## ABC transporter (TCDM_08331), Trypanosoma cruzi

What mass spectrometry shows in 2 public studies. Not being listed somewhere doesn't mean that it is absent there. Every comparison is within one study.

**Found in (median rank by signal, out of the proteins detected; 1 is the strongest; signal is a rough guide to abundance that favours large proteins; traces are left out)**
  cultured cells (Trypanosoma cruzi with Rattus norvegicus) — rank 940 of 3100 (1 study)
  cultured cells — rank 1800 of 3400 (2 studies, 1500 to 2100)

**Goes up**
  metacyclic trypomastigotes vs epimastigotes, in Trypanosoma cruzi Sylvio X10 metacyclic trypomastigotes purified from culture vs Trypanosoma cruzi Sylvio X10 epimastigotes from axenic culture: 2.5x (n=4)
  amastigotes vs epimastigotes, in Trypanosoma cruzi Sylvio X10 amastigotes purified from infected H9-C2 cardiomyocyte cultures vs Trypanosoma cruzi Sylvio X10 epimastigotes from axenic culture: 3.6x (n=4)
  cell-derived trypomastigotes vs epimastigotes, in Trypanosoma cruzi Sylvio X10 cell culture-derived trypomastigotes from infected H9-C2 cardiomyocyte cultures vs Trypanosoma cruzi Sylvio X10 epimastigotes from axenic culture: 1.8x (n=4)